CAR 10:3

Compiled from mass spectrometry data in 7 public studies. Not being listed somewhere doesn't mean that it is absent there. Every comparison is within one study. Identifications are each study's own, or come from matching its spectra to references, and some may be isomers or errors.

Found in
* blood plasma (Homo sapiens) | 2 studies
* left ventricle (Homo sapiens) | 1 study
* urine (Homo sapiens) | 1 study
* extensor digitorum longus muscle (Mus musculus) | 1 study
* soleus muscle (Mus musculus) | 1 study
* blood serum (Mus musculus) | 1 study
* liver (Rattus norvegicus) | 1 study